Rattus norvegicus Clec16a (C-type lectin domain containing 16A)

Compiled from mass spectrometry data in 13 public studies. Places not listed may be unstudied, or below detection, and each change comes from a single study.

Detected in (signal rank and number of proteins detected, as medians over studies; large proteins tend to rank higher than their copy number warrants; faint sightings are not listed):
- blood	rank 650 of 1400 (1 study)
- frontal cortex	rank 2000 of 6700 (1 study)
- medial prefrontal cortex	rank 1800 of 4500 (1 study)
- medial amygdala	rank 2600 of 4500 (1 study)
- heart	rank 3500 of 6700 (1 study)
- hippocampus	rank 3400 of 5600 (5 studies, 1800 to 5300)
- neurointermediate lobe of pituitary	rank 4100 of 7800 (1 study)
- spinal cord	rank 4100 of 7100 (1 study)
- INS-1E cells	rank 5200 of 10000 (1 study)

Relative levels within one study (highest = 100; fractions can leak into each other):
- fractions of INS-1E cells: membranes 100, cytoplasm 50, whole 47, nucleus 24

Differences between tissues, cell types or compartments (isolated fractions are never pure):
- membrane fraction vs total lysate, in Rattus norvegicus INS-1E cells: 1.7× higher (n=3)
- nucleus vs total lysate, in Rattus norvegicus INS-1E cells: 2× lower (n=3)

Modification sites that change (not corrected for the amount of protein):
- S844 phosphorylation (A0A0G2KA14): hyperosmotic stress vs untreated, in differentiated rat L6 myotubes: 2.4× higher (n=3)